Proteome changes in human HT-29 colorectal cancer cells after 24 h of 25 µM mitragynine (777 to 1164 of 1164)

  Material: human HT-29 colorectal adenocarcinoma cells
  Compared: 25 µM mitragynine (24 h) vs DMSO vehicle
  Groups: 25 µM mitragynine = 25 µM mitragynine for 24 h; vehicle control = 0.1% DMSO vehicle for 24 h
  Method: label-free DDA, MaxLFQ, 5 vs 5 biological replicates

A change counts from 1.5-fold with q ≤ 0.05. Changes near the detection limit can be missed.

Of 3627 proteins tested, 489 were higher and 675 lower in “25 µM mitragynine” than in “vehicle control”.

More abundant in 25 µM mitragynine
gene	protein_name	fold_change
CTNNA1	Catenin alpha-1	1.6-fold
MAP1S	Microtubule-associated protein 1S	1.6-fold
VTA1	Vacuolar protein sorting-associated protein VTA1 homolog	1.6-fold
DNAJC7	DnaJ homolog subfamily C member 7	1.6-fold
MAP1LC3B2	Microtubule-associated protein 1 light chain 3 beta 2	1.6-fold
ZDHHC5	Palmitoyltransferase ZDHHC5	1.6-fold
PTPRF	Receptor-type tyrosine-protein phosphatase F	1.6-fold
FAM241A	Uncharacterized protein FAM241A	1.6-fold
ZCCHC17	Zinc finger CCHC domain-containing protein 17	1.6-fold
EEF1D	Elongation factor 1-delta	1.6-fold
RPL14	Large ribosomal subunit protein eL14	1.6-fold
PRPF40A	Pre-mRNA-processing factor 40 homolog A	1.6-fold
RPL27	Large ribosomal subunit protein eL27	1.6-fold
SSR1	Translocon-associated protein subunit alpha	1.6-fold
SAMHD1	Deoxynucleoside triphosphate triphosphohydrolase SAMHD1	1.6-fold
MARS1	Methionine--tRNA ligase, cytoplasmic	1.6-fold
TBCA	Tubulin-specific chaperone A	1.6-fold
SNX3	Sorting nexin-3	1.6-fold
POM121	Nuclear envelope pore membrane protein POM 121	1.6-fold
YWHAZ	14-3-3 protein zeta/delta	1.6-fold
TCOF1	Treacle protein	1.6-fold
YWHAG	14-3-3 protein gamma	1.6-fold
PRKCD	Protein kinase C delta type	1.6-fold
BPTF	Nucleosome-remodeling factor subunit BPTF	1.6-fold
ZNF622	Cytoplasmic 60S subunit biogenesis factor ZNF622	1.6-fold
TPD52L2	Tumor protein D54	1.6-fold
CRK	Adapter molecule crk	1.6-fold
FAM32A	Protein FAM32A	1.6-fold
FAM107B	Protein FAM107B	1.6-fold
FGF19	Fibroblast growth factor 19	1.6-fold
HSPH1	Heat shock protein 105 kDa	1.6-fold
RPL4	Large ribosomal subunit protein uL4	1.6-fold
LOXL4	Lysyl oxidase homolog 4	1.6-fold
CDH1	Cadherin-1	1.6-fold
POLR2A	DNA-directed RNA polymerase II subunit RPB1	1.6-fold
CSTF1	Cleavage stimulation factor subunit 1	1.6-fold
DLG3	Disks large homolog 3	1.6-fold
ZNF592	Zinc finger protein 592	1.6-fold
DIABLO	Diablo IAP-binding mitochondrial protein	1.6-fold
SEPTIN8	Septin-8	1.6-fold
MX2	Interferon-induced GTP-binding protein Mx2	1.6-fold
RPL35A	Large ribosomal subunit protein eL33	1.6-fold
TCP1	T-complex protein 1 subunit alpha	1.6-fold
RPL6	Large ribosomal subunit protein eL6	1.6-fold
BOLA2	BolA-like protein 2	1.6-fold
CHD1L	Chromodomain-helicase-DNA-binding protein 1-like	1.6-fold
POM121C	Nuclear envelope pore membrane protein POM 121C	1.6-fold
CHERP	Calcium homeostasis endoplasmic reticulum protein	1.6-fold
CTR9	RNA polymerase-associated protein CTR9 homolog	1.6-fold
MARCKS	Myristoylated alanine-rich C-kinase substrate	1.6-fold
SREK1	Splicing regulatory glutamine/lysine-rich protein 1	1.6-fold
PRPS2	Ribose-phosphate pyrophosphokinase 2	1.6-fold
STRA6	Receptor for retinol uptake STRA6	1.6-fold
PRDM10	PR domain zinc finger protein 10	1.6-fold
PLIN3	Perilipin-3	1.6-fold
INO80	Chromatin-remodeling ATPase INO80	1.6-fold
PPM1G	Protein phosphatase 1G	1.6-fold
MDC1	Mediator of DNA damage checkpoint protein 1	1.6-fold
MYO6	Unconventional myosin-VI	1.6-fold
ROCK2	Rho-associated protein kinase 2	1.6-fold
RPL27A	Large ribosomal subunit protein uL15	1.6-fold
XRCC1	DNA repair protein XRCC1	1.6-fold
CKAP4	Cytoskeleton-associated protein 4	1.6-fold
SIN3A	Paired amphipathic helix protein Sin3a	1.6-fold
COL17A1	Collagen alpha-1(XVII) chain	1.6-fold
NUP107	Nuclear pore complex protein Nup107	1.6-fold
CENPV	Centromere protein V	1.6-fold
DDX56	Probable ATP-dependent RNA helicase DDX56	1.5-fold
UCHL5	Ubiquitin carboxyl-terminal hydrolase isozyme L5	1.5-fold
DBR1	Lariat debranching enzyme	1.5-fold
TMEM135	Transmembrane protein 135	1.5-fold
PDCD6IP	Programmed cell death 6-interacting protein	1.5-fold
GAK	Cyclin-G-associated kinase	1.5-fold
KRI1	Protein KRI1 homolog	1.5-fold
SARG	Specifically androgen-regulated gene protein	1.5-fold
ZNF574	Zinc finger protein 574	1.5-fold
SHC1	SHC-transforming protein 1	1.5-fold
HSPA4L	Heat shock 70 kDa protein 4L	1.5-fold
PCK2	Phosphoenolpyruvate carboxykinase [GTP], mitochondrial	1.5-fold
ITPRID2	Protein ITPRID2	1.5-fold
AARSD1	Alanyl-tRNA editing protein Aarsd1	1.5-fold
FARSB	Phenylalanine--tRNA ligase beta subunit	1.5-fold
RHOF	Rho-related GTP-binding protein RhoF	1.5-fold
SENP3	Sentrin-specific protease 3	1.5-fold
PSMA5	Proteasome subunit alpha type-5	1.5-fold
H2AC18	Histone H2A type 2-A	1.5-fold
KRTCAP3	Keratinocyte-associated protein 3	1.5-fold
PKN2	Serine/threonine-protein kinase N2	1.5-fold
YWHAQ	14-3-3 protein theta	1.5-fold
MYO5C	Unconventional myosin-Vc	1.5-fold
EIF4G2	Eukaryotic translation initiation factor 4 gamma 2	1.5-fold
SLC3A2	Amino acid transporter heavy chain SLC3A2	1.5-fold
PCYT1A	Choline-phosphate cytidylyltransferase A	1.5-fold
GFPT1	Glutamine--fructose-6-phosphate aminotransferase [isomerizing] 1	1.5-fold
RTRAF	RNA transcription, translation and transport factor protein	1.5-fold
HID1	Protein HID1	1.5-fold
GLG1	Golgi apparatus protein 1	1.5-fold
LARS1	Leucine--tRNA ligase, cytoplasmic	1.5-fold
APLP2	Amyloid beta precursor like protein 2	1.5-fold
BMP4	Bone morphogenetic protein 4	1.5-fold
SNIP1	Smad nuclear-interacting protein 1	1.5-fold
DYNC1LI2	Cytoplasmic dynein 1 light intermediate chain 2	1.5-fold
BAZ2A	Bromodomain adjacent to zinc finger domain protein 2A	1.5-fold
RPL24	Large ribosomal subunit protein eL24	1.5-fold
CHD2	Chromodomain-helicase-DNA-binding protein 2	1.5-fold
HELZ2	3'-5' exoribonuclease HELZ2	1.5-fold
RPIA	Ribose-5-phosphate isomerase	1.5-fold
DDX1	ATP-dependent RNA helicase DDX1	1.5-fold
IGSF3	Immunoglobulin superfamily member 3	1.5-fold
RRS1	Ribosome biogenesis regulatory protein homolog	1.5-fold
PIP4P1	Type 1 phosphatidylinositol 4,5-bisphosphate 4-phosphatase	1.5-fold
PLEC	Plectin	1.5-fold
FHL2	Four and a half LIM domains protein 2	1.5-fold
LIG3	DNA ligase 3	1.5-fold
HYOU1	Hypoxia up-regulated protein 1	1.5-fold
RRP1	Ribosomal RNA processing protein 1 homolog A	1.5-fold
ARHGEF1	Rho guanine nucleotide exchange factor 1	1.5-fold
TKT	Transketolase	1.5-fold
ZC3H13	Zinc finger CCCH domain-containing protein 13	1.5-fold
ZNF207	BUB3-interacting and GLEBS motif-containing protein ZNF207	1.5-fold
LIN54	Protein lin-54 homolog	1.5-fold
MTA1	Metastasis-associated protein MTA1	1.5-fold
H4C1	Histone H4	1.5-fold
ZNF281	Zinc finger protein 281	1.5-fold
PKP1	Plakophilin-1	1.5-fold
STK39	STE20/SPS1-related proline-alanine-rich protein kinase	1.5-fold
RBM27	RNA-binding protein 27	1.5-fold
MYCBP	c-Myc-binding protein	1.5-fold
AK1	Adenylate kinase isoenzyme 1	1.5-fold
LMO7	LIM domain only protein 7	1.5-fold
PELO	Protein pelota homolog	1.5-fold
DNAJC2	DnaJ homolog subfamily C member 2	1.5-fold
SF3A2	Splicing factor 3A subunit 2	1.5-fold
ZC3H15	Zinc finger CCCH domain-containing protein 15	1.5-fold
EMC4	ER membrane protein complex subunit 4	1.5-fold
RRP15	RRP15-like protein	1.5-fold
FYTTD1	UAP56-interacting factor	1.5-fold
SNUPN	Snurportin-1	1.5-fold
GPX2	Glutathione peroxidase 2	1.5-fold

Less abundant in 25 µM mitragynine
gene	name	fold_change
TMEM87A	Transmembrane protein 87A	1.8-fold
ABHD10	Palmitoyl-protein thioesterase ABHD10, mitochondrial	1.8-fold
NDUFS2	NADH dehydrogenase [ubiquinone] iron-sulfur protein 2, mitochondrial	1.8-fold
DYNLL1	Dynein light chain 1, cytoplasmic	1.8-fold
B3KUE6	cDNA FLJ39696 fis, clone SMINT2011033, highly similar to Sorting and assembly machinery component 50 homolog	1.8-fold
MRPL18	Large ribosomal subunit protein uL18m	1.8-fold
AP1G2	AP-1 complex subunit gamma-like 2	1.8-fold
PRDX3	Thioredoxin-dependent peroxide reductase, mitochondrial	1.8-fold
SFXN4	Sideroflexin-4	1.8-fold
VAMP7	Vesicle-associated membrane protein 7	1.8-fold
CRAT	Carnitine O-acetyltransferase	1.8-fold
TMUB1	Transmembrane and ubiquitin-like domain-containing protein 1	1.8-fold
NSDHL	Sterol-4-alpha-carboxylate 3-dehydrogenase, decarboxylating	1.8-fold
IBA57	Iron-sulfur cluster assembly factor IBA57, mitochondrial	1.8-fold
RAB13	Ras-related protein Rab-13	1.8-fold
RAP1B	Ras-related protein Rap-1b	1.8-fold
MUC5AC	Mucin-5AC	1.8-fold
ALDH18A1	Delta-1-pyrroline-5-carboxylate synthase	1.8-fold
RAB21	Ras-related protein Rab-21	1.8-fold
SLC12A9	Solute carrier family 12 member 9	1.8-fold
ALG1	Chitobiosyldiphosphodolichol beta-mannosyltransferase	1.8-fold
RHOC	Rho-related GTP-binding protein RhoC	1.8-fold
STT3B	Dolichyl-diphosphooligosaccharide--protein glycosyltransferase subunit STT3B	1.8-fold
BSCL2	Seipin	1.8-fold
RDH11	Retinol dehydrogenase 11	1.8-fold
SLC25A15	Mitochondrial ornithine transporter 1	1.8-fold
NDUFAF2	NADH dehydrogenase [ubiquinone] 1 alpha subcomplex assembly factor 2	1.8-fold
MARCHF6	E3 ubiquitin-protein ligase MARCHF6	1.8-fold
HTATIP2	Protein HTATIP2	1.7-fold
DCAKD	Dephospho-CoA kinase domain-containing protein	1.7-fold
LDAH	Lipid droplet-associated hydrolase	1.7-fold
PDCD6	Programmed cell death protein 6	1.7-fold
HMGB1	High mobility group protein B1	1.7-fold
SUPT16H	FACT complex subunit SPT16	1.7-fold
TRAP1	Heat shock protein 75 kDa, mitochondrial	1.7-fold
ND5	NADH-ubiquinone oxidoreductase chain 5	1.7-fold
ATAD3A	ATPase family AAA domain-containing protein 3A	1.7-fold
ATP5F1A	ATP synthase F(1) complex subunit alpha, mitochondrial	1.7-fold
SAR1A	Small COPII coat GTPase SAR1A	1.7-fold
SPTLC2	Serine palmitoyltransferase 2	1.7-fold
PLPP2	Phospholipid phosphatase 2	1.7-fold
LPCAT2	Lysophosphatidylcholine acyltransferase 2	1.7-fold
ERH	Enhancer of rudimentary homolog	1.7-fold
CRYZ	Quinone oxidoreductase	1.7-fold
LMBRD2	G-protein coupled receptor-associated protein LMBRD2	1.7-fold
ATP1B3	Sodium/potassium-transporting ATPase subunit beta-3	1.7-fold
AAAS	Aladin	1.7-fold
TOR1B	Torsin-1B	1.7-fold
ATP6V0A2	V-type proton ATPase 116 kDa subunit a 2	1.7-fold
HMGB3	High mobility group protein B3	1.7-fold
SLC25A1	Tricarboxylate transport protein, mitochondrial	1.7-fold
SUGT1	Protein SGT1 homolog	1.7-fold
PRNP	Major prion protein	1.7-fold
RPS28	Small ribosomal subunit protein eS28	1.7-fold
GGCX	Vitamin K-dependent gamma-carboxylase	1.7-fold
LAMTOR2	Ragulator complex protein LAMTOR2	1.7-fold
CLPTM1L	Lipid scramblase CLPTM1L	1.7-fold
EIF4A3	Eukaryotic initiation factor 4A-III	1.7-fold
ARL8B	ADP-ribosylation factor-like protein 8B	1.7-fold
ACAD9	Complex I assembly factor ACAD9, mitochondrial	1.7-fold
EBP	3-beta-hydroxysteroid-Delta(8),Delta(7)-isomerase	1.7-fold
MRPS26	Small ribosomal subunit protein mS26	1.7-fold
RPS18	Small ribosomal subunit protein uS13	1.7-fold
ARF5	ADP-ribosylation factor 5	1.7-fold
FOXP4	Forkhead box protein P4	1.7-fold
ARL1	ADP-ribosylation factor-like protein 1	1.7-fold
KIN	DNA/RNA-binding protein KIN17	1.7-fold
MRPL28	Large ribosomal subunit protein bL28m	1.7-fold
UQCC1	Ubiquinol-cytochrome c reductase complex assembly factor 1	1.7-fold
UQCRC2	Cytochrome b-c1 complex subunit 2, mitochondrial	1.7-fold
SELENOT	Thioredoxin reductase-like selenoprotein T	1.7-fold
SSRP1	FACT complex subunit SSRP1	1.7-fold
RAB7A	Ras-related protein Rab-7a	1.7-fold
ERGIC1	Endoplasmic reticulum-Golgi intermediate compartment protein 1	1.7-fold
PRXL2A	Peroxiredoxin-like 2A	1.7-fold
HSD17B7	3-keto-steroid reductase/17-beta-hydroxysteroid dehydrogenase 7	1.7-fold
SLC35A4	SLC35A4 upstream open reading frame protein	1.7-fold
PELP1	Proline-, glutamic acid- and leucine-rich protein 1	1.7-fold
WDR12	Ribosome biogenesis protein WDR12	1.7-fold
SDHB	Succinate dehydrogenase [ubiquinone] iron-sulfur subunit, mitochondrial	1.7-fold
PITRM1	Presequence protease, mitochondrial	1.7-fold
SSR4	Translocon-associated protein subunit delta	1.7-fold
PTGES2	Prostaglandin E synthase 2	1.7-fold
SRSF10	Serine/arginine-rich splicing factor 10	1.7-fold
EPCAM	Epithelial cell adhesion molecule	1.7-fold
TMCO1	Calcium load-activated calcium channel	1.7-fold
URB1	Nucleolar pre-ribosomal-associated protein 1	1.7-fold
IVD	Isovaleryl-CoA dehydrogenase, mitochondrial	1.7-fold
MRPS25	Small ribosomal subunit protein mS25	1.7-fold
LAMTOR1	Ragulator complex protein LAMTOR1	1.7-fold
HADHB	Trifunctional enzyme subunit beta, mitochondrial	1.7-fold
MRPL23	Large ribosomal subunit protein uL23m	1.7-fold
CD9	CD9 antigen	1.7-fold
LPCAT4	Lysophospholipid acyltransferase LPCAT4	1.7-fold
SLC25A6	ADP/ATP translocase 3	1.7-fold
ATL3	Atlastin-3	1.7-fold
AFG3L2	Mitochondrial inner membrane m-AAA protease component AFG3L2	1.7-fold
CYC1	Cytochrome c1, heme protein, mitochondrial	1.7-fold
FAF2	FAS-associated factor 2	1.7-fold
MRPS2	Small ribosomal subunit protein uS2m	1.7-fold
GPI	Glucose-6-phosphate isomerase	1.7-fold
PLOD3	Multifunctional procollagen lysine hydroxylase and glycosyltransferase LH3	1.6-fold
SMU1	WD40 repeat-containing protein SMU1	1.6-fold
Q59ES3	Amino acid transporter	1.6-fold
MRPS9	Small ribosomal subunit protein uS9m	1.6-fold
NUP93	Nuclear pore complex protein Nup93	1.6-fold
SEC11C	Signal peptidase complex catalytic subunit SEC11C	1.6-fold
RAB5B	Ras-related protein Rab-5B	1.6-fold
RAB32	Ras-related protein Rab-32	1.6-fold
ATP5MK	ATP synthase F(0) complex subunit k, mitochondrial	1.6-fold
APOOL	MICOS complex subunit MIC27	1.6-fold
SLC27A2	Long-chain fatty acid transport protein 2	1.6-fold
COLGALT1	Procollagen galactosyltransferase 1	1.6-fold
DIP2B	Disco-interacting protein 2 homolog B	1.6-fold
AGK	Acylglycerol kinase, mitochondrial	1.6-fold
RPA1	Replication protein A 70 kDa DNA-binding subunit	1.6-fold
RPLP0	Large ribosomal subunit protein uL10	1.6-fold
WDR18	WD repeat-containing protein 18	1.6-fold
ZDHHC6	Palmitoyltransferase ZDHHC6	1.6-fold
KLK6	Kallikrein-6	1.6-fold
NBAS	NBAS subunit of NRZ tethering complex	1.6-fold
IMP3	U3 small nucleolar ribonucleoprotein protein IMP3	1.6-fold
PGAM5	Serine/threonine-protein phosphatase PGAM5, mitochondrial	1.6-fold
TMTC3	Protein O-mannosyl-transferase TMTC3	1.6-fold
CARHSP1	Calcium-regulated heat-stable protein 1	1.6-fold
A0A8I5KWQ7	Krev interaction trapped protein 1	1.6-fold
CPT2	Carnitine O-palmitoyltransferase 2, mitochondrial	1.6-fold
TIMM21	Mitochondrial import inner membrane translocase subunit Tim21	1.6-fold
AGR2	Anterior gradient protein 2 homolog	1.6-fold
B4DZE5	DNA-directed RNA polymerase	1.6-fold
REEP5	Receptor expression-enhancing protein 5	1.6-fold
LSM6	U6 snRNA-associated Sm-like protein LSm6	1.6-fold
TMPPE	Transmembrane protein with metallophosphoesterase domain	1.6-fold
ATP8B1	Phospholipid-transporting ATPase IC	1.6-fold
C8orf82	UPF0598 protein C8orf82	1.6-fold
MRPL37	Large ribosomal subunit protein mL37	1.6-fold
MARS2	Methionine--tRNA ligase, mitochondrial	1.6-fold
SCO1	Protein SCO1 homolog, mitochondrial	1.6-fold
NUP205	Nuclear pore complex protein Nup205	1.6-fold
TMED9	Transmembrane emp24 domain-containing protein 9	1.6-fold
RDH13	Retinol dehydrogenase 13	1.6-fold
AIFM1	Apoptosis-inducing factor 1, mitochondrial	1.6-fold
VDAC1	Non-selective voltage-gated ion channel VDAC1	1.6-fold
ERLIN1	Erlin-1	1.6-fold
LRPPRC	Leucine-rich PPR motif-containing protein, mitochondrial	1.6-fold
SERPINH1	Serpin H1	1.6-fold
EMC7	Endoplasmic reticulum membrane protein complex subunit 7	1.6-fold
BID	BH3-interacting domain death agonist	1.6-fold
FMC1	Protein FMC1 homolog	1.6-fold
PGRMC2	Membrane-associated progesterone receptor component 2	1.6-fold
ATP2A3	Sarcoplasmic/endoplasmic reticulum calcium ATPase 3	1.6-fold
SLC38A1	Sodium-coupled neutral amino acid symporter 1	1.6-fold
ATP5F1B	ATP synthase F(1) complex subunit beta, mitochondrial	1.6-fold
SRPK2	SRSF protein kinase 2	1.6-fold
MRPS27	Small ribosomal subunit protein mS27	1.6-fold
CPSF7	Cleavage and polyadenylation specificity factor subunit 7	1.6-fold
DHX30	ATP-dependent RNA helicase DHX30	1.6-fold
REEP6	Receptor expression-enhancing protein 6	1.6-fold
COQ5	2-methoxy-6-polyprenyl-1,4-benzoquinol methylase, mitochondrial	1.6-fold
TMEM201	Transmembrane protein 201	1.6-fold
POLDIP2	Polymerase delta-interacting protein 2	1.6-fold
MRPL30	Large ribosomal subunit protein uL30m	1.6-fold
UNG	Uracil-DNA glycosylase	1.6-fold
CNOT10	CCR4-NOT transcription complex subunit 10	1.6-fold
EMC2	ER membrane protein complex subunit 2	1.6-fold
BANF1	Barrier-to-autointegration factor	1.6-fold
CLCN7	H(+)/Cl(-) exchange transporter 7	1.6-fold
MRPL3	Large ribosomal subunit protein uL3m	1.6-fold
TRRAP	Transformation/transcription domain associated protein	1.6-fold
LGALS3	Galectin-3	1.6-fold
DECR1	2,4-dienoyl-CoA reductase [(3E)-enoyl-CoA-producing], mitochondrial	1.6-fold
SRSF3	Serine/arginine-rich splicing factor 3	1.6-fold
TRMT112	Multifunctional methyltransferase subunit TRM112-like protein	1.6-fold
TMEM43	Transmembrane protein 43	1.6-fold
FLVCR1	Choline/ethanolamine transporter FLVCR1	1.6-fold
MRPS11	Small ribosomal subunit protein uS11m	1.6-fold
PEDS1	Plasmanylethanolamine desaturase 1	1.6-fold
ESYT1	Extended synaptotagmin-1	1.6-fold
BET1	BET1 homolog	1.6-fold
CNOT1	CCR4-NOT transcription complex subunit 1	1.6-fold
LRRC8A	Volume-regulated anion channel subunit LRRC8A	1.6-fold
SAR1B	Small COPII coat GTPase SAR1B	1.6-fold
BPNT2	Golgi-resident adenosine 3',5'-bisphosphate 3'-phosphatase	1.6-fold
CSNK2A1	Casein kinase II subunit alpha	1.6-fold
HDGFL2	Hepatoma-derived growth factor-related protein 2	1.6-fold
ZDHHC3	Palmitoyltransferase ZDHHC3	1.6-fold
MRPL4	Large ribosomal subunit protein uL4m	1.6-fold
ENC1	Ectoderm-neural cortex protein 1	1.6-fold
SAP18	Histone deacetylase complex subunit SAP18	1.6-fold
AQR	RNA helicase aquarius	1.6-fold
BCAM	Basal cell adhesion molecule	1.6-fold
ATP13A1	Endoplasmic reticulum transmembrane helix translocase	1.6-fold
SLC12A7	Solute carrier family 12 member 7	1.6-fold
DNAJC16	DnaJ homolog subfamily C member 16	1.6-fold
NCBP1	Nuclear cap-binding protein subunit 1	1.5-fold
ACOT13	Acyl-coenzyme A thioesterase 13	1.5-fold
SMIM12	Small integral membrane protein 12	1.5-fold
CDK1	Cyclin-dependent kinase 1	1.5-fold
PNPLA4	Patatin-like phospholipase domain-containing protein 4	1.5-fold
LGALS8	Galectin-8	1.5-fold
CUL2	Cullin-2	1.5-fold
TMEM245	Transmembrane protein 245	1.5-fold
GPAA1	GPI-anchor transamidase component GPAA1	1.5-fold
RBMX	RNA-binding motif protein, X chromosome	1.5-fold
RAB4A	Ras-related protein Rab-4A	1.5-fold
NUDT16L1	Tudor-interacting repair regulator protein	1.5-fold
TXN	Thioredoxin	1.5-fold
TIMM50	Mitochondrial import inner membrane translocase subunit TIM50	1.5-fold
PLEK2	Pleckstrin-2	1.5-fold
PCBP3	Poly(rC)-binding protein 3	1.5-fold
NDUFA2	NADH dehydrogenase [ubiquinone] 1 alpha subcomplex subunit 2	1.5-fold
BCAT2	Branched-chain-amino-acid aminotransferase, mitochondrial	1.5-fold
IMMT	MICOS complex subunit MIC60	1.5-fold
HSD17B4	Peroxisomal multifunctional enzyme type 2	1.5-fold
COPB2	Coatomer subunit beta'	1.5-fold
NUP160	Nuclear pore complex protein Nup160	1.5-fold
VAPB	Vesicle-associated membrane protein-associated protein B/C	1.5-fold
MRPS23	Small ribosomal subunit protein mS23	1.5-fold
OASL	2'-5'-oligoadenylate synthase-like protein	1.5-fold
TMED4	Transmembrane emp24 domain-containing protein 4	1.5-fold
SLC19A1	Reduced folate transporter	1.5-fold
ATP5PO	ATP synthase peripheral stalk subunit OSCP, mitochondrial	1.5-fold
SURF4	Surfeit locus protein 4	1.5-fold
L2HGDH	L-2-hydroxyglutarate dehydrogenase, mitochondrial	1.5-fold
FANCI	Fanconi anemia group I protein	1.5-fold
LARS2	Leucine--tRNA ligase, mitochondrial	1.5-fold
LYRM4	LYR motif-containing protein 4	1.5-fold
MRPS22	Small ribosomal subunit protein mS22	1.5-fold
VRK1	Serine/threonine-protein kinase VRK1	1.5-fold
GALNT7	N-acetylgalactosaminyltransferase 7	1.5-fold
MRPL9	Large ribosomal subunit protein bL9m	1.5-fold
ARHGAP1	Rho GTPase-activating protein 1	1.5-fold
PIGK	GPI-anchor transamidase	1.5-fold
UHRF1	E3 ubiquitin-protein ligase UHRF1	1.5-fold
COA3	Cytochrome c oxidase assembly factor 3 homolog, mitochondrial	1.5-fold
MGST3	Glutathione S-transferase 3, mitochondrial	1.5-fold
EIF5A	Eukaryotic translation initiation factor 5A-1	1.5-fold
NAA10	N-alpha-acetyltransferase 10	1.5-fold
ATP5PD	ATP synthase peripheral stalk subunit d, mitochondrial	1.5-fold
VAMP3	Vesicle-associated membrane protein 3	1.5-fold
SDHA	Succinate dehydrogenase [ubiquinone] flavoprotein subunit, mitochondrial	1.5-fold
HS2ST1	Heparan sulfate 2-O-sulfotransferase 1	1.5-fold
PCYOX1	Prenylcysteine oxidase 1	1.5-fold
MRPL47	Large ribosomal subunit protein uL29m	1.5-fold
PSMB5	Proteasome subunit beta type-5	1.5-fold
ABHD11	sn-1-specific diacylglycerol lipase ABHD11	1.5-fold
PCID2	PCI domain-containing protein 2	1.5-fold
MITD1	MIT domain-containing protein 1	1.5-fold
ELMOD2	ELMO domain-containing protein 2	1.5-fold